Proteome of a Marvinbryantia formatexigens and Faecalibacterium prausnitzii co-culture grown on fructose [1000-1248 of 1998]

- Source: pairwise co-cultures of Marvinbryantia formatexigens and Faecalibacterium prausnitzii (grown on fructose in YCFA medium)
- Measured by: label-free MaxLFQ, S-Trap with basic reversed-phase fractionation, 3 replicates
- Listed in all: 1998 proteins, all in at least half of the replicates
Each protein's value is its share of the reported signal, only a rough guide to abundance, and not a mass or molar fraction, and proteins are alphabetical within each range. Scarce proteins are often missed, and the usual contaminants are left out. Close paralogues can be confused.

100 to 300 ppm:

| id | name |
| --- | --- |
| WP_005934925.1 | fibronectin/fibrinogen-binding protein |
| WP_005935340.1 | amino acid ABC transporter permease |

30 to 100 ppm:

| gene or accession | description | matched species |
| --- | --- | --- |
| EET58211.1 | DHHA1 domain protein | Marvinbryantia formatexigens |
| EET58228.1 | ABC transporter, ATP-binding protein | Marvinbryantia formatexigens |
| EET58240.1 | 4-hydroxy-3-methylbut-2-en-1-yl diphosphate synthase | Marvinbryantia formatexigens |
| EET58260.1 | EDD domain protein, DegV family | Marvinbryantia formatexigens |
| EET58277.1 | family 4 glycosyl hydrolase | Marvinbryantia formatexigens |
| EET58387.1 | ABC transporter, ATP-binding protein | Marvinbryantia formatexigens |
| EET58413.1 | methionine--tRNA ligase | Marvinbryantia formatexigens |
| EET58454.1 | phosphoribosyl-ATP diphosphatase | Marvinbryantia formatexigens |
| EET58459.1 | ATP phosphoribosyltransferase, regulatory subunit | Marvinbryantia formatexigens |
| EET58479.1 | putative phosphoribosylamine--glycine ligase | Marvinbryantia formatexigens |
| EET58559.1 | hypothetical protein BRYFOR_09483 | Marvinbryantia formatexigens |
| EET58657.1 | NLPA lipoprotein | Marvinbryantia formatexigens |
| EET58658.1 | ABC transporter, ATP-binding protein | Marvinbryantia formatexigens |
| EET58668.1 | DJ-1 family protein | Marvinbryantia formatexigens |
| EET58680.1 | ATP-dependent Clp protease, ATP-binding subunit ClpX | Marvinbryantia formatexigens |
| EET58903.1 | DNA polymerase III, beta subunit | Marvinbryantia formatexigens |
| EET58907.1 | DNA gyrase, A subunit | Marvinbryantia formatexigens |
| EET58909.1 | CobB/CobQ-like protein | Marvinbryantia formatexigens |
| EET58943.1 | hypothetical protein BRYFOR_09049 | Marvinbryantia formatexigens |
| EET59177.1 | M42 glutamyl aminopeptidase | Marvinbryantia formatexigens |
| EET59253.1 | carbonate dehydratase | Marvinbryantia formatexigens |
| EET59377.1 | phenylalanine--tRNA ligase, alpha subunit | Marvinbryantia formatexigens |
| EET59390.1 | 2-isopropylmalate synthase | Marvinbryantia formatexigens |
| EET59609.1 | ABC transporter, ATP-binding protein | Marvinbryantia formatexigens |
| EET59610.1 | ABC transporter, ATP-binding protein | Marvinbryantia formatexigens |
| EET59611.1 | hypothetical protein BRYFOR_08469 | Marvinbryantia formatexigens |
| EET59615.1 | NlpC/P60 family protein | Marvinbryantia formatexigens |
| EET59698.1 | glutamate--ammonia ligase, catalytic domain protein | Marvinbryantia formatexigens |
| EET59725.1 | phosphonate ABC transporter, ATP-binding protein | Marvinbryantia formatexigens |
| EET59756.1 | polyamine ABC transporter, ATP-binding protein | Marvinbryantia formatexigens |
| EET59887.1 | orotate phosphoribosyltransferase | Marvinbryantia formatexigens |
| EET59891.1 | hypothetical protein BRYFOR_08014 | Marvinbryantia formatexigens |
| EET59894.1 | phosphoribosylglycinamide formyltransferase | Marvinbryantia formatexigens |
| EET59944.1 | aminotransferase, class I/II | Marvinbryantia formatexigens |
| EET59986.1 | glycosyl hydrolase family 3 N-terminal domain protein | Marvinbryantia formatexigens |
| EET60043.1 | methionyl-tRNA formyltransferase | Marvinbryantia formatexigens |
| EET60065.1 | UDP-N-acetylmuramoyl-L-alanine--D-glutamate ligase | Marvinbryantia formatexigens |
| EET60074.1 | HPr(Ser) kinase/phosphatase | Marvinbryantia formatexigens |
| EET60089.1 | basic membrane protein | Marvinbryantia formatexigens |
| EET60125.1 | methionine aminopeptidase, type I | Marvinbryantia formatexigens |
| EET60204.1 | hypothetical protein BRYFOR_07764 | Marvinbryantia formatexigens |
| EET60212.1 | N-acetyl-gamma-glutamyl-phosphate reductase | Marvinbryantia formatexigens |
| EET60495.1 | nucleotide sugar dehydrogenase | Marvinbryantia formatexigens |
| EET60528.1 | ACT domain protein | Marvinbryantia formatexigens |
| EET60546.1 | neopullulanase 1 | Marvinbryantia formatexigens |
| EET60588.1 | hypothetical protein BRYFOR_07406 | Marvinbryantia formatexigens |
| EET60610.1 | putative UTP--hexose-1-phosphate uridylyltransferase | Marvinbryantia formatexigens |
| EET60644.1 | ATP-dependent Clp protease, ATP-binding subunit ClpX | Marvinbryantia formatexigens |
| EET60650.1 | dTDP-4-amino-4,6-dideoxy-D-glucose transaminase | Marvinbryantia formatexigens |
| EET60654.1 | glycosyltransferase, group 2 family protein | Marvinbryantia formatexigens |
| EET60657.1 | dTDP-4-dehydrorhamnose 3,5-epimerase | Marvinbryantia formatexigens |
| EET60747.1 | putative RepA leader peptide Tap | Marvinbryantia formatexigens |
| EET60790.1 | ABC transporter, ATP-binding protein | Marvinbryantia formatexigens |
| EET60815.1 | hypothetical protein BRYFOR_07278 | Marvinbryantia formatexigens |
| EET60829.1 | periplasmic binding protein | Marvinbryantia formatexigens |
| EET60964.1 | hypothetical protein BRYFOR_07031 | Marvinbryantia formatexigens |
| EET60969.1 | hypothetical protein BRYFOR_07036 | Marvinbryantia formatexigens |
| EET60974.1 | dihydrofolate reductase | Marvinbryantia formatexigens |
| EET60980.1 | conserved hypothetical protein TIGR03982 | Marvinbryantia formatexigens |
| EET61121.1 | SH3 domain protein | Marvinbryantia formatexigens |
| EET61127.1 | hypothetical protein BRYFOR_06772 | Marvinbryantia formatexigens |
| EET61210.1 | class II glutamine amidotransferase | Marvinbryantia formatexigens |
| EET61212.1 | pyridine nucleotide-disulfide oxidoreductase | Marvinbryantia formatexigens |
| EET61235.1 | HflC protein | Marvinbryantia formatexigens |
| EET61517.1 | N-acylglucosamine 2-epimerase | Marvinbryantia formatexigens |
| EET61530.1 | MutS2 family protein | Marvinbryantia formatexigens |
| EET61536.1 | RNA-binding protein, YhbY family | Marvinbryantia formatexigens |
| EET61540.1 | heavy metal-associated domain protein | Marvinbryantia formatexigens |
| EET61574.1 | methylglyoxal synthase | Marvinbryantia formatexigens |
| EET61621.1 | aspartate kinase | Marvinbryantia formatexigens |
| EET61622.1 | ABC transporter, ATP-binding protein | Marvinbryantia formatexigens |
| EET61625.1 | 4Fe-4S binding domain protein | Marvinbryantia formatexigens |
| EET61669.1 | hypothetical protein BRYFOR_06352 | Marvinbryantia formatexigens |
| EET61670.1 | 2Fe-2S iron-sulfur cluster binding domain protein | Marvinbryantia formatexigens |
| EET61684.1 | glycerol-3-phosphate dehydrogenase | Marvinbryantia formatexigens |
| EET61696.1 | hypothetical protein BRYFOR_06379 | Marvinbryantia formatexigens |
| EET61709.1 | fatty acid/phospholipid synthesis protein PlsX | Marvinbryantia formatexigens |
| EET61752.1 | O-acetylhomoserine aminocarboxypropyltransferase/cysteine synthase | Marvinbryantia formatexigens |
| EET61758.1 | hypothetical protein BRYFOR_06442 | Marvinbryantia formatexigens |
| EET61774.1 | TIGR00255 family protein | Marvinbryantia formatexigens |
| EET61857.1 | diaminopimelate decarboxylase | Marvinbryantia formatexigens |
| EET61876.1 | dinitrogenase iron-molybdenum cofactor | Marvinbryantia formatexigens |
| EET61930.1 | Beta galactosidase small chain | Marvinbryantia formatexigens |
| EET61947.1 | hypothetical protein BRYFOR_06141 | Marvinbryantia formatexigens |
| EET62027.1 | PSP1 C-terminal domain protein | Marvinbryantia formatexigens |
| EET62074.1 | hypothetical protein BRYFOR_05737 | Marvinbryantia formatexigens |
| EET62093.1 | shikimate kinase | Marvinbryantia formatexigens |
| EET62153.1 | 1,4-alpha-glucan branching enzyme | Marvinbryantia formatexigens |
| EET62206.1 | ABC transporter, ATP-binding protein | Marvinbryantia formatexigens |
| EET62207.1 | ABC transporter, ATP-binding protein | Marvinbryantia formatexigens |
| EET62216.1 | putative cob(I)yrinic acid a,c-diamide adenosyltransferase | Marvinbryantia formatexigens |
| EET62235.1 | ATP-dependent metallopeptidase HflB | Marvinbryantia formatexigens |
| EET62309.1 | hypothetical protein BRYFOR_05342 | Marvinbryantia formatexigens |
| EET62366.1 | hypothetical protein BRYFOR_05399 | Marvinbryantia formatexigens |
| EET62469.1 | hypothetical protein BRYFOR_05504 | Marvinbryantia formatexigens |
| EET62494.1 | hypothetical protein BRYFOR_05529 | Marvinbryantia formatexigens |
| EET62500.1 | glutamine--tRNA ligase | Marvinbryantia formatexigens |
| EET62525.1 | pectinesterase inhibitor domain protein | Marvinbryantia formatexigens |
| EET62632.1 | transcriptional regulator, LacI family | Marvinbryantia formatexigens |
| EET62797.1 | citrate (Si)-synthase | Marvinbryantia formatexigens |
| EET62817.1 | glucuronate isomerase | Marvinbryantia formatexigens |
| EET62827.1 | glycosyl hydrolase family 3 N-terminal domain protein | Marvinbryantia formatexigens |
| EET62906.1 | efflux transporter, RND family, MFP subunit | Marvinbryantia formatexigens |
| EET62956.1 | amidohydrolase family protein | Marvinbryantia formatexigens |
| EET62960.1 | hypothetical protein BRYFOR_05311 | Marvinbryantia formatexigens |
| WP_002575858.1 | helix-turn-helix transcriptional regulator | Faecalibacterium prausnitzii |
| WP_005928399.1 | aldo/keto reductase | Faecalibacterium prausnitzii |
| WP_005928516.1 | Sapep family Mn(2+)-dependent dipeptidase | Faecalibacterium prausnitzii |
| WP_005928686.1 | twin-arginine translocation signal domain-containing protein | Faecalibacterium prausnitzii |
| WP_005928799.1 | MBL fold metallo-hydrolase | Faecalibacterium prausnitzii |
| WP_005928855.1 | ornithine carbamoyltransferase | Faecalibacterium prausnitzii |
| WP_005928866.1 | bifunctional glutamate N-acetyltransferase/amino-acid acetyltransferase ArgJ | Faecalibacterium prausnitzii |
| WP_005928872.1 | argininosuccinate lyase | Faecalibacterium prausnitzii |
| WP_005928993.1 | L-serine ammonia-lyase, iron-sulfur-dependent, subunit beta | Faecalibacterium prausnitzii |
| WP_005929099.1 | NUDIX hydrolase | Faecalibacterium prausnitzii |
| WP_005929245.1 | hypothetical protein | Faecalibacterium prausnitzii |
| WP_005929262.1 | DEAD/DEAH box helicase | Faecalibacterium prausnitzii |
| WP_005929331.1 | flavin reductase family protein | Faecalibacterium prausnitzii |
| WP_005929344.1 | DUF4349 domain-containing protein | Faecalibacterium prausnitzii |
| WP_005929450.1 | ABC transporter ATP-binding protein | Faecalibacterium prausnitzii |
| WP_005929471.1 | phosphoglycerate dehydrogenase | Faecalibacterium prausnitzii |
| WP_005929550.1 | toxin-antitoxin system antitoxin component | Faecalibacterium prausnitzii |
| WP_005929984.1 | hypothetical protein | Faecalibacterium prausnitzii |
| WP_005930007.1 | alanine racemase | Faecalibacterium prausnitzii |
| WP_005930056.1 | undecaprenyldiphospho-muramoylpentapeptide beta-N-acetylglucosaminyltransferase | Faecalibacterium prausnitzii |
| WP_005930633.1 | SAM-dependent DNA methyltransferase | Faecalibacterium prausnitzii |
| WP_005931024.1 | M23 family metallopeptidase | Faecalibacterium prausnitzii |
| WP_005931038.1 | transcriptional regulator | Faecalibacterium prausnitzii |
| WP_005931054.1 | S-ribosylhomocysteine lyase | Faecalibacterium prausnitzii |
| WP_005931155.1 | hypothetical protein | Faecalibacterium prausnitzii |
| WP_005931199.1 | glutamate racemase | Faecalibacterium prausnitzii |
| WP_005931348.1 | ABC transporter ATP-binding protein | Faecalibacterium prausnitzii |
| WP_005931522.1 | hypothetical protein | Faecalibacterium prausnitzii |
| WP_005931562.1 | ATP-dependent zinc metalloprotease FtsH | Faecalibacterium prausnitzii |
| WP_005931608.1 | type II restriction endonuclease NgoMIV | Faecalibacterium prausnitzii |
| WP_005931641.1 | 6-phospho-beta-glucosidase | Faecalibacterium prausnitzii |
| WP_005931794.1 | transporter substrate-binding domain-containing protein | Faecalibacterium prausnitzii |
| WP_005931833.1 | Cof-type HAD-IIB family hydrolase | Faecalibacterium prausnitzii |
| WP_005931892.1 | molybdate ABC transporter substrate-binding protein | Faecalibacterium prausnitzii |
| WP_005931901.1 | cyclic pyranopterin monophosphate synthase MoaC | Faecalibacterium prausnitzii |
| WP_005932030.1 | carboxylesterase family protein | Faecalibacterium prausnitzii |
| WP_005932164.1 | Ig domain-containing protein | Faecalibacterium prausnitzii |
| WP_005932195.1 | phosphoribosylglycinamide formyltransferase | Faecalibacterium prausnitzii |
| WP_005932211.1 | rRNA pseudouridine synthase | Faecalibacterium prausnitzii |
| WP_005932324.1 | NfeD family protein | Faecalibacterium prausnitzii |
| WP_005932333.1 | cell division protein ZapA | Faecalibacterium prausnitzii |
| WP_005932337.1 | U32 family peptidase | Faecalibacterium prausnitzii |
| WP_005932370.1 | nitroreductase | Faecalibacterium prausnitzii |
| WP_005932634.1 | heavy metal translocating P-type ATPase | Faecalibacterium prausnitzii |
| WP_005932703.1 | Stk1 family PASTA domain-containing Ser/Thr kinase | Faecalibacterium prausnitzii |
| WP_005932729.1 | pyrroline-5-carboxylate reductase | Faecalibacterium prausnitzii |
| WP_005932859.1 | HAD hydrolase-like protein | Faecalibacterium prausnitzii |
| WP_005932873.1 | YihA family ribosome biogenesis GTP-binding protein | Faecalibacterium prausnitzii |
| WP_005932883.1 | signal recognition particle-docking protein FtsY | Faecalibacterium prausnitzii |
| WP_005932914.1 | competence/damage-inducible protein A | Faecalibacterium prausnitzii |
| WP_005932970.1 | polyamine aminopropyltransferase | Faecalibacterium prausnitzii |
| WP_005933031.1 | PTS sugar transporter subunit IIB | Faecalibacterium prausnitzii |
| WP_005933052.1 | TlpA family protein disulfide reductase | Faecalibacterium prausnitzii |
| WP_005933079.1 | F0F1 ATP synthase subunit beta | Faecalibacterium prausnitzii |
| WP_005933096.1 | 4Fe-4S dicluster domain-containing protein | Faecalibacterium prausnitzii |
| WP_005933113.1 | topoisomerase IV | Faecalibacterium prausnitzii |
| WP_005933129.1 | hypothetical protein | Faecalibacterium prausnitzii |
| WP_005933373.1 | RluA family pseudouridine synthase | Faecalibacterium prausnitzii |
| WP_005933420.1 | hypothetical protein | Faecalibacterium prausnitzii |
| WP_005933447.1 | nucleoside kinase | Faecalibacterium prausnitzii |
| WP_005933838.1 | homoserine dehydrogenase | Faecalibacterium prausnitzii |
| WP_005933862.1 | Na/Pi cotransporter family protein | Faecalibacterium prausnitzii |
| WP_005933954.1 | insulinase family protein | Faecalibacterium prausnitzii |
| WP_005934091.1 | alpha-glucosidase | Faecalibacterium prausnitzii |
| WP_005934168.1 | 1-deoxy-D-xylulose-5-phosphate synthase | Faecalibacterium prausnitzii |
| WP_005934257.1 |  | Faecalibacterium prausnitzii |
| WP_005934261.1 | endonuclease MutS2 | Faecalibacterium prausnitzii |
| WP_005934334.1 | transcriptional repressor NrdR | Faecalibacterium prausnitzii |
| WP_005934357.1 | DUF2344 domain-containing protein | Faecalibacterium prausnitzii |
| WP_005934361.1 | polyphosphate kinase 1 | Faecalibacterium prausnitzii |
| WP_005934386.1 | tRNA (N6-isopentenyl adenosine(37)-C2)-methylthiotransferase MiaB | Faecalibacterium prausnitzii |
| WP_005934431.1 | N-acetylmannosamine-6-phosphate 2-epimerase | Faecalibacterium prausnitzii |
| WP_005934447.1 | GntR family transcriptional regulator | Faecalibacterium prausnitzii |
| WP_005934478.1 | RNA methyltransferase | Faecalibacterium prausnitzii |
| WP_005934492.1 | glutamine synthetase | Faecalibacterium prausnitzii |
| WP_005934522.1 | hypothetical protein | Faecalibacterium prausnitzii |
| WP_005934580.1 | O-acetylhomoserine aminocarboxypropyltransferase/cysteine synthase | Faecalibacterium prausnitzii |
| WP_005934648.1 | fumarylacetoacetate hydrolase family protein | Faecalibacterium prausnitzii |
| WP_005934692.1 | DEAD/DEAH box helicase | Faecalibacterium prausnitzii |
| WP_005934710.1 | alanyl-tRNA editing protein | Faecalibacterium prausnitzii |
| WP_005934774.1 | hypothetical protein | Faecalibacterium prausnitzii |
| WP_005934810.1 | DNA-3-methyladenine glycosylase I | Faecalibacterium prausnitzii |
| WP_005934864.1 | energy-coupling factor transporter ATPase | Faecalibacterium prausnitzii |
| WP_005934947.1 | glycosyl hydrolase family 88 | Faecalibacterium prausnitzii |
| WP_005935028.1 | ABC transporter ATP-binding protein | Faecalibacterium prausnitzii |
| WP_005935190.1 | ABC transporter ATP-binding protein | Faecalibacterium prausnitzii |
| WP_005935210.1 | hypothetical protein | Faecalibacterium prausnitzii |
| WP_005935242.1 | O-acetylhomoserine aminocarboxypropyltransferase/cysteine synthase | Faecalibacterium prausnitzii |
| WP_005935290.1 | large conductance mechanosensitive channel protein MscL | Faecalibacterium prausnitzii |
| WP_005935323.1 | hypothetical protein | Faecalibacterium prausnitzii |
| WP_005935348.1 | LacI family transcriptional regulator | Faecalibacterium prausnitzii |
| WP_005935416.1 | hypothetical protein | Faecalibacterium prausnitzii |
| WP_005935419.1 | hypothetical protein | Faecalibacterium prausnitzii |
| WP_005935536.1 | phosphate acyltransferase PlsX | Faecalibacterium prausnitzii |
| WP_005935539.1 | methylenetetrahydrofolate--tRNA-(uracil(54)-C(5))-methyltransferase (FADH(2)-oxidizing) TrmFO | Faecalibacterium prausnitzii |
| WP_005935543.1 | type I DNA topoisomerase | Faecalibacterium prausnitzii |
| WP_005935603.1 | aminotransferase class I/II-fold pyridoxal phosphate-dependent enzyme | Faecalibacterium prausnitzii |
| WP_005936170.1 | rod shape-determining protein | Faecalibacterium prausnitzii |
| WP_005936432.1 | AAA family ATPase | Faecalibacterium prausnitzii |
| WP_005936530.1 |  | Faecalibacterium prausnitzii |
| WP_005936533.1 | GNAT family N-acetyltransferase | Faecalibacterium prausnitzii |
| WP_035393196.1 | 16S rRNA (uracil(1498)-N(3))-methyltransferase | Faecalibacterium prausnitzii |
| WP_035393217.1 | HAD family phosphatase | Faecalibacterium prausnitzii |
| WP_035393233.1 | stage 0 sporulation family protein | Faecalibacterium prausnitzii |
| WP_035393303.1 | dCMP deaminase family protein | Faecalibacterium prausnitzii |
| WP_035393312.1 | tRNA 2-thiouridine(34) synthase MnmA | Faecalibacterium prausnitzii |
| WP_035393327.1 | 3-phosphoserine/phosphohydroxythreonine transaminase | Faecalibacterium prausnitzii |
| WP_035393437.1 | cadmium ABC transporter ATPase | Faecalibacterium prausnitzii |
| WP_035393680.1 | DNA polymerase I | Faecalibacterium prausnitzii |
| WP_035393701.1 | ROK family protein | Faecalibacterium prausnitzii |
| WP_035393706.1 | HAD family phosphatase | Faecalibacterium prausnitzii |
| WP_035393714.1 | sugar phosphate isomerase/epimerase | Faecalibacterium prausnitzii |
| WP_035393719.1 | DNA polymerase III subunit gamma/tau | Faecalibacterium prausnitzii |
| WP_035393907.1 | ATP-binding cassette domain-containing protein | Faecalibacterium prausnitzii |
| WP_035394001.1 | dUTP diphosphatase | Faecalibacterium prausnitzii |
| WP_035394041.1 | ribosome small subunit-dependent GTPase A | Faecalibacterium prausnitzii |
| WP_035394417.1 | cysteine hydrolase | Faecalibacterium prausnitzii |
| WP_035394446.1 | PhoH family protein | Faecalibacterium prausnitzii |
| WP_035394624.1 | heat-inducible transcription repressor HrcA | Faecalibacterium prausnitzii |
| WP_035394634.1 | serine dehydratase subunit alpha family protein | Faecalibacterium prausnitzii |
| WP_035394648.1 | type 1 glutamine amidotransferase-like domain-containing protein | Faecalibacterium prausnitzii |
| WP_035394827.1 | rubrerythrin family protein | Faecalibacterium prausnitzii |
| WP_035394831.1 | Ig domain-containing protein | Faecalibacterium prausnitzii |
| WP_050762771.1 | hypothetical protein | Faecalibacterium prausnitzii |
| WP_050762812.1 | dihydropteroate synthase | Faecalibacterium prausnitzii |
| WP_082210781.1 | cell division ATP-binding protein FtsE | Faecalibacterium prausnitzii |
| WP_097772201.1 | threonylcarbamoyl-AMP synthase | Faecalibacterium prausnitzii |
| WP_097773338.1 | amino acid ABC transporter substrate-binding protein | Faecalibacterium prausnitzii |
| WP_099357185.1 | noncanonical pyrimidine nucleotidase, YjjG family | Faecalibacterium prausnitzii |
| WP_099357193.1 | molybdopterin dehydrogenase | Faecalibacterium prausnitzii |
| WP_099357203.1 | penicillin-binding protein | Faecalibacterium prausnitzii |
| WP_099357214.1 | glycoside hydrolase family 13 protein | Faecalibacterium prausnitzii |
| WP_099357219.1 | FAD:protein FMN transferase | Faecalibacterium prausnitzii |
| WP_099357233.1 | aldo/keto reductase | Faecalibacterium prausnitzii |
| WP_099357234.1 | tRNA (N(6)-L-threonylcarbamoyladenosine(37)-C(2))-methylthiotransferase MtaB | Faecalibacterium prausnitzii |
| WP_099357235.1 | pyridoxamine kinase | Faecalibacterium prausnitzii |
| WP_099357268.1 | hypothetical protein | Faecalibacterium prausnitzii |
| WP_099357293.1 | TPM domain-containing protein | Faecalibacterium prausnitzii |
| WP_099357299.1 | excinuclease ABC subunit UvrA | Faecalibacterium prausnitzii |
| WP_099357346.1 | GntR family transcriptional regulator | Faecalibacterium prausnitzii |
| WP_099357356.1 | hypothetical protein | Faecalibacterium prausnitzii |
| WP_163397092.1 | hypothetical protein | Faecalibacterium prausnitzii |